Plasma metabolites by GC-MS in adults with severe versus moderate COVID-19 at hospital admission

Blood plasma was collected from adults with COVID-19 at hospital admission or within the first days afterwards, before treatment with agents such as IL-6 blockade, interferon beta, corticosteroids or ribavirin. Patients were grouped by the worst severity they later reached, so these samples come from before the peak of illness. Derivatized extracts were analysed by gas chromatography–mass spectrometry, which covers small molecules such as organic acids, sugars, amino acids and fatty acids.

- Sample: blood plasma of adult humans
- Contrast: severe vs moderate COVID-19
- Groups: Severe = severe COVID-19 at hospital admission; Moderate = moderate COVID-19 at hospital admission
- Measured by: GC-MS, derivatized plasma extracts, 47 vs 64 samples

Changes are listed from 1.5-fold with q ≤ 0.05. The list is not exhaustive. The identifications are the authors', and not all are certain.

Of 56 compounds compared, 2 were higher and none lower in “Severe” than in “Moderate”.

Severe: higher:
- Glucaric acid	2.1x, 41/47 agree
- Glyceric acid	1.5x, 33/47 agree

Glucaric acid, an end product of the glucuronic acid pathway, and glyceric acid, a metabolite of serine and glycerate metabolism, are higher in patients with severe disease than in those with moderate disease; both relate to sugar-derived energy metabolism. Differences in these metabolites between severity groups were reported to be mainly in men, so sex may contribute to the pooled difference.